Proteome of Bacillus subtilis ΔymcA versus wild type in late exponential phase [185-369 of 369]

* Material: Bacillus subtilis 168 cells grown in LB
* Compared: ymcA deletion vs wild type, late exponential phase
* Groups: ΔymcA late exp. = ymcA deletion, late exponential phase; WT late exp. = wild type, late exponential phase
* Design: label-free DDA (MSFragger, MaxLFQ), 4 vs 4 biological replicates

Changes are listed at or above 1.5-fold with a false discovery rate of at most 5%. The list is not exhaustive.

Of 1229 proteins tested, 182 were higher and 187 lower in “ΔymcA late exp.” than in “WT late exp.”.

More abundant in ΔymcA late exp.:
Putative glycosyltransferase CsbB (csbB) [Q45539]: 1.9×, 4/4 agree; Chaperonin GroEL (groEL) [P28598]: 1.9×, 4/4 agree; DEAD-box ATP-dependent RNA helicase CshB (cshB) [P54475]: 1.9×, 4/4 agree; Immunity protein YwqK (ywqK) [P96723]: 1.9×, 2/2 agree; Ribosomal protein L11 methyltransferase (prmA) [P54460]: 1.9×, 3/3 agree; Acetylornithine aminotransferase (argD) [P36839]: 1.9×, 4/4 agree; DNA mismatch repair protein MutS (mutS) [P49849]: 1.9×, 2/2 agree; GTP pyrophosphokinase (relA) [O54408]: 1.9×, 4/4 agree; Bifunctional malic/malolactic enzyme (ytsJ) [O34962]: 1.9×, 4/4 agree; Holliday junction branch migration complex subunit RuvA (ruvA) [O05392]: 1.9×, 4/4 agree; Adenine phosphoribosyltransferase (apt) [O34443]: 1.8×, 4/4 agree; Dihydropteroate synthase (sul) [P28822]: 1.8×, 4/4 agree; Uridine kinase (udk) [O32033]: 1.8×, 4/4 agree; ATP-dependent Clp protease ATP-binding subunit ClpE (clpE) [O31673]: 1.8×, 4/4 agree; Lipoteichoic acid synthase 2 (ltaS2) [O34952]: 1.8×, 2/2 agree.
Serine-protein kinase RsbW (rsbW) [P17904]: 1.8×, 4/4 agree; Leucine dehydrogenase (yqiT) [P54531]: 1.8×, 4/4 agree; Uncharacterized transcriptional regulatory protein YclJ (yclJ) [P94413]: 1.8×, 4/4 agree; CdaA regulatory protein CdaR (cdaR) [O34659]: 1.8×, 4/4 agree; Glutamate racemase 1 (racE) [P94556]: 1.8×, 2/2 agree; Penicillin-binding protein 2A (pbpA) [P54488]: 1.8×, 2/2 agree; Sensor histidine kinase WalK (walK) [Q45614]: 1.8×, 3/3 agree; ATP-dependent helicase/nuclease subunit A (addA) [P23478]: 1.8×, 2/2 agree; Uncharacterized protein YppE (yppE) [P50833]: 1.8×, 4/4 agree; UPF0302 protein YpiB (ypiB) [P54390]: 1.8×, 4/4 agree; Cell wall-binding protein YwsB (ywsB) [P96729]: 1.8×, 4/4 agree; Uncharacterized RNA pseudouridine synthase YlyB (ylyB) [Q45480]: 1.8×, 4/4 agree; Replication initiation control protein YabA (yabA) [P37542]: 1.8×, 4/4 agree; Endoribonuclease YloC (yloC) [O34441]: 1.7×, 4/4 agree; 3-ketoacyl-CoA thiolase (fadA) [O32177]: 1.7×, 2/2 agree.
tRNA uridine 5-carboxymethylaminomethyl modification enzyme MnmG (mnmG) [P25812]: 1.7×, 4/4 agree; Serine protease Do-like HtrB (htrB) [Q9R9I1]: 1.7×, 4/4 agree; Zinc-specific metallo-regulatory protein (zur) [P54479]: 1.7×, 4/4 agree; Probable RNA methyltransferase YabB (yabB) [P37543]: 1.7×, 4/4 agree; Isochorismate synthase MenF (menF) [P23973]: 1.7×, 4/4 agree; Probable L-serine dehydratase, alpha chain (sdaAA) [O34607]: 1.7×, 4/4 agree; Cell shape-determining protein MreB (mreB) [Q01465]: 1.7×, 4/4 agree; Uncharacterized protein YabN (yabN) [P37556]: 1.7×, 4/4 agree; Lysine--tRNA ligase (lysS) [P37477]: 1.7×, 4/4 agree; Biotin carboxyl carrier protein of acetyl-CoA carboxylase (accB) [P49786]: 1.7×, 2/2 agree; Mannitol-1-phosphate 5-dehydrogenase (mtlD) [P42957]: 1.7×, 4/4 agree; Guanine/hypoxanthine permease PbuG (pbuG) [O34987]: 1.7×, 3/3 agree; UPF0053 protein YhdP (yhdP) [O07585]: 1.7×, 4/4 agree; Dihydrolipoyl dehydrogenase (bfmBC) [P54533]: 1.7×, 4/4 agree; Uncharacterized protein YojO (yojO) [O31849]: 1.7×, 2/2 agree.
Protein-arginine kinase activator protein (mcsA) [P37569]: 1.7×, 4/4 agree; Iron(3+)-hydroxamate import ATP-binding protein FhuC (fhuC) [P49938]: 1.7×, 4/4 agree; General stress protein 16U (yceD) [P80875]: 1.7×, 4/4 agree; D-alanine--D-alanyl carrier protein ligase (dltA) [P39581]: 1.7×, 4/4 agree; Deoxyribose-phosphate aldolase (deoC) [P39121]: 1.7×, 4/4 agree; Peptide chain release factor 1 (prfA) [P45872]: 1.7×, 4/4 agree; D-ribose pyranase (rbsD) [P36946]: 1.7×, 4/4 agree; Pyruvate dehydrogenase E1 component subunit beta (pdhB) [P21882]: 1.7×, 4/4 agree; S-adenosylmethionine:tRNA ribosyltransferase-isomerase (queA) [O32054]: 1.7×, 4/4 agree; Type III pantothenate kinase (coaX) [P37564]: 1.6×, 4/4 agree; Transcriptional regulatory protein CssR (cssR) [O32192]: 1.6×, 4/4 agree; DNA polymerase III PolC-type (polC) [P13267]: 1.6×, 4/4 agree; DNA polymerase III subunit tau (dnaX) [P09122]: 1.6×, 4/4 agree; Uncharacterized protein YtlQ (ytlQ) [O34471]: 1.6×, 4/4 agree; Cell shape-determining protein MreBH (mreBH) [P39763]: 1.6×, 4/4 agree.
PTS system fructose-specific EIIABC component (fruA) [P71012]: 1.6×, 4/4 agree; Organic hydroperoxide resistance transcriptional regulator (ohrR) [O34777]: 1.6×, 4/4 agree; Peroxide operon regulator (perR) [P71086]: 1.6×, 4/4 agree; N-acetyl-gamma-glutamyl-phosphate reductase (argC) [P23715]: 1.6×, 2/2 agree; Deoxyadenosine/deoxycytidine kinase (dck) [P37529]: 1.6×, 4/4 agree; Putative cysteine ligase BshC (bshC) [P55342]: 1.6×, 4/4 agree; Negative regulator of genetic competence ClpC/MecB (clpC) [P37571]: 1.6×, 4/4 agree; UDP-N-acetylmuramoyl-tripeptide--D-alanyl-D-alanine ligase (murF) [P96613]: 1.6×, 4/4 agree; 4-hydroxy-3-methylbut-2-enyl diphosphate reductase (ispH) [P54473]: 1.6×, 4/4 agree; Ribosomal silencing factor RsfS (rsfS) [P54457]: 1.6×, 3/3 agree; Probable endonuclease 4 (nfo) [P54476]: 1.6×, 4/4 agree; D-alanine--D-alanine ligase (ddl) [P96612]: 1.6×, 4/4 agree; Oxygen-independent coproporphyrinogen-III oxidase-like protein HemZ (hemZ) [Q796V8]: 1.6×, 4/4 agree; TPR repeat-containing protein YpiA (ypiA) [P54389]: 1.6×, 4/4 agree; 1,4-dihydroxy-2-naphthoyl-CoA synthase (menB) [P23966]: 1.6×, 4/4 agree.
Uncharacterized protein YqeY (yqeY) [P54464]: 1.6×, 4/4 agree; Thymidylate kinase (tmk) [P37537]: 1.6×, 4/4 agree; Phosphoenolpyruvate-protein phosphotransferase (ptsI) [P08838]: 1.6×, 4/4 agree; Gluconate operon transcriptional repressor (gntR) [P10585]: 1.6×, 2/2 agree; 2-oxoisovalerate dehydrogenase subunit beta (bfmBAB) [P37941]: 1.6×, 4/4 agree; Rqc2 homolog RqcH (rqcH) [O34693]: 1.5×, 4/4 agree; Protein YtsP (ytsP) [O34553]: 1.5×, 4/4 agree; Lipoamide acyltransferase component of branched-chain alpha-keto acid dehydrogenase complex (bfmBB) [P37942]: 1.5×, 4/4 agree; 33 kDa chaperonin (hslO) [P37565]: 1.5×, 4/4 agree; Phosphopentomutase (drm) [P46353]: 1.5×, 4/4 agree; UPF0741 protein YwzC (ywzC) [O32280]: 1.5×, 4/4 agree; Chaperone protein HtpG (htpG) [P46208]: 1.5×, 4/4 agree; Uncharacterized PIN and TRAM-domain containing protein YacL (yacL) [Q06754]: 1.5×, 4/4 agree; Glycerol kinase (glpK) [P18157]: 1.5×, 4/4 agree; Uncharacterized metallophosphoesterase YunD (yunD) [O32133]: 1.5×, 2/2 agree.
Arginine-binding extracellular protein ArtP (artP) [P54535]: 1.5×, 4/4 agree; Probable dual-specificity RNA methyltransferase RlmN (rlmN) [O34617]: 1.5×, 4/4 agree; Uncharacterized protein YlbL (ylbL) [O34470]: 1.5×, 2/2 agree; Bifunctional riboflavin kinase/FMN adenylyltransferase (ribC) [P54575]: 1.5×, 4/4 agree; Uncharacterized ABC transporter ATP-binding protein YfmR (yfmR) [O06476]: 1.5×, 4/4 agree; GTP 3',8-cyclase (moaA) [P39757]: 1.5×, 4/4 agree; Stage 0 sporulation protein YaaT (yaaT) [P37541]: 1.5×, 4/4 agree.

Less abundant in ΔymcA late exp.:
Putative aminotransferase YugH (yugH) [Q795M6]: 1.9×, 4/4 agree; Xylose isomerase (xylA) [P0CI80]: 1.9×, 4/4 agree; Fe(3+)-citrate-binding protein YfmC (yfmC) [O34348]: 1.9×, 4/4 agree; Probable glycolate oxidase iron-sulfur subunit (glcF) [P94534]: 1.9×, 2/2 agree; Uncharacterized ABC transporter ATP-binding protein YybJ (yybJ) [P37494]: 1.9×, 4/4 agree; Probable amino-acid-binding protein YxeM (yxeM) [P54952]: 1.9×, 2/2 agree; Uncharacterized protein YjcH (yjcH) [O31630]: 1.9×, 4/4 agree; Pyridoxal 5'-phosphate synthase subunit PdxS (pdxS) [P37527]: 1.9×, 4/4 agree; Phosphoribosylformylglycinamidine synthase subunit PurS (purS) [P12049]: 1.9×, 2/2 agree; Chorismate synthase (aroC) [P31104]: 1.9×, 4/4 agree; Cysteine synthase (cysK) [P37887]: 1.9×, 4/4 agree; FMN reductase [NAD(P)H] (nfrA2) [P94424]: 1.8×, 4/4 agree; Putative metal-dependent hydrolase YfiT (yfiT) [O31562]: 1.8×, 4/4 agree; PhoH-like protein (phoH) [P46343]: 1.8×, 4/4 agree; Uncharacterized protein YvbI (yvbI) [O32246]: 1.8×, 3/3 agree; Immunity protein WapI (wapI) [Q07836]: 1.8×, 4/4 agree; Menaquinol:cytochrome c reductase iron-sulfur subunit (qcrA) [P46911]: 1.8×, 2/2 agree; Uncharacterized protein YkvS (ykvS) [O31684]: 1.8×, 4/4 agree.
Putative efflux system component YknX (yknX) [O31710]: 1.8×, 3/3 agree; 4-deoxy-L-threo-5-hexosulose-uronate ketol-isomerase (kduI) [P50843]: 1.8×, 2/2 agree; Thioredoxin (trxA) [P14949]: 1.8×, 4/4 agree; Uncharacterized protein YxiF (yxiF) [P42298]: 1.8×, 4/4 agree; Lipoyl synthase (lipA) [O32129]: 1.8×, 4/4 agree; Aspartate aminotransferase (aspB) [P53001]: 1.8×, 4/4 agree; Uncharacterized oxidoreductase YjdA (yjdA) [O31642]: 1.8×, 3/3 agree; dITP/XTP pyrophosphatase (ysnA) [P94558]: 1.8×, 4/4 agree; Tyrosine-protein kinase YwqD (ywqD) [P96716]: 1.8×, 2/2 agree; Putative NAD(P)H nitroreductase YfhC (yfhC) [O31571]: 1.8×, 4/4 agree; Translation initiation factor IF-3 (infC) [P55872]: 1.8×, 4/4 agree; Uracil phosphoribosyltransferase (upp) [P39149]: 1.8×, 4/4 agree; Uncharacterized membrane protein YvbJ (yvbJ) [O32247]: 1.7×, 4/4 agree; Dynamin-like protein A (dynA) [P54159]: 1.7×, 2/2 agree; Uncharacterized sugar kinase YdjE (ydjE) [O34768]: 1.7×, 4/4 agree; Penicillin-binding protein H (pbpH) [Q796K8]: 1.7×, 2/2 agree; Tryptophan--tRNA ligase (trpS) [P21656]: 1.7×, 4/4 agree; ABC transporter ATP-binding protein YtrE (ytrE) [O34392]: 1.7×, 4/4 agree.
3-dehydroquinate synthase (aroB) [P31102]: 1.7×, 3/3 agree; Aminomethyltransferase (gcvT) [P54378]: 1.7×, 4/4 agree; Protein-glutamate methylesterase/protein-glutamine glutaminase (cheB) [Q05522]: 1.7×, 2/2 agree; Uncharacterized protein YlbA (ylbA) [O34743]: 1.7×, 2/2 agree; HTH-type transcriptional regulator Xre (xre) [P23789]: 1.7×, 4/4 agree; Putative transition state regulator Abh (abh) [P39758]: 1.7×, 4/4 agree; Peroxiredoxin Bcp (ygaF) [Q796Y8]: 1.7×, 4/4 agree; Branched-chain-amino-acid aminotransferase 2 (ilvK) [P39576]: 1.7×, 4/4 agree; Uncharacterized protein YflK (yflK) [O34542]: 1.7×, 2/2 agree; Polyketide biosynthesis cytochrome P450 PksS (pksS) [O31785]: 1.7×, 3/3 agree; Ribonuclease P protein component (rnpA) [P25814]: 1.7×, 2/2 agree; Phage shock protein A homolog (ydjF) [P54617]: 1.7×, 4/4 agree; Succinate dehydrogenase iron-sulfur subunit (sdhB) [P08066]: 1.7×, 4/4 agree; RsbT co-antagonist protein RsbRC (rsbRC) [O31856]: 1.6×, 2/2 agree; Large ribosomal subunit protein bL31B (rpmE2) [O34967]: 1.6×, 4/4 agree; Riboflavin biosynthesis protein RibBA (ribBA) [P17620]: 1.6×, 4/4 agree; Bifunctional protein GlmU (glmU) [P14192]: 1.6×, 4/4 agree; Uncharacterized protein YvfG (yvfG) [P71066]: 1.6×, 4/4 agree.
Translation initiation factor IF-1 (infA) [P20458]: 1.6×, 4/4 agree; DNA-entry nuclease inhibitor (nin) [P12669]: 1.6×, 3/3 agree; Nucleotide-binding protein BSU11020 (yitK) [O06746]: 1.6×, 4/4 agree; Inositol 2-dehydrogenase/D-chiro-inositol 3-dehydrogenase (iolG) [P26935]: 1.6×, 2/2 agree; Uncharacterized protein YjcS (yjcS) [O31641]: 1.6×, 3/3 agree; Fructose-1,6-bisphosphatase class 2 (glpX) [Q03224]: 1.6×, 4/4 agree; Small ribosomal subunit protein uS19 (rpsS) [P21476]: 1.6×, 4/4 agree; UPF0603 protein YdjH (ydjH) [O35004]: 1.6×, 2/2 agree; Putative sugar phosphate isomerase YwlF (ywlF) [P39156]: 1.6×, 4/4 agree; Probable glycine dehydrogenase (decarboxylating) subunit 1 (gcvPA) [P54376]: 1.6×, 4/4 agree; Uncharacterized protein YjjA (yjjA) [O34394]: 1.6×, 4/4 agree; Uncharacterized oxidoreductase YkwC (ykwC) [O34948]: 1.6×, 4/4 agree; 6,7-dimethyl-8-ribityllumazine synthase (ribH) [P11998]: 1.6×, 4/4 agree; Uncharacterized protein YuaE (yuaE) [O32078]: 1.6×, 4/4 agree; Peptidase T (pepT) [P55179]: 1.6×, 4/4 agree; Transcriptional regulator SlrA (slrA) [P0C8M5]: 1.6×, 2/2 agree; Probable siderophore-binding lipoprotein YfiY (yfiY) [O31567]: 1.6×, 4/4 agree; FMN-dependent NADPH-azoreductase (azr) [O07529]: 1.6×, 4/4 agree.
Dephospho-CoA kinase (coaE) [O34932]: 1.6×, 2/2 agree; Large ribosomal subunit protein bL33A (rpmGA) [P56849]: 1.6×, 4/4 agree; Mini-ribonuclease 3 (mrnC) [O31418]: 1.5×, 2/2 agree; Putative pyruvate, phosphate dikinase regulatory protein (yqfL) [P54470]: 1.5×, 4/4 agree; Uncharacterized protein YqaP (yqaP) [P45913]: 1.5×, 4/4 agree; Putative penicillin-binding protein PbpX (pbpX) [O31773]: 1.5×, 2/2 agree; Fumarate hydratase class II (fumC) [P07343]: 1.5×, 4/4 agree; HPr-like protein Crh (crh) [O06976]: 1.5×, 4/4 agree; Protein CcdB (ccdB) [P45709]: 1.5×, 2/2 agree; Putative signal peptide peptidase SppA (sppA) [O34525]: 1.5×, 3/3 agree; Cell wall-binding protein YqgA (yqgA) [P54484]: 1.5×, 4/4 agree; RNA-binding protein Hfq (hfq) [O31796]: 1.5×, 4/4 agree; Transcription elongation factor GreA (greA) [P80240]: 1.5×, 4/4 agree; Diaminopimelate decarboxylase (lysA) [P23630]: 1.5×, 4/4 agree; Iron uptake system component EfeM (efeM) [P39596]: 1.5×, 4/4 agree; Putative carboxypeptidase YocD (yocD) [O35046]: 1.5×, 3/3 agree.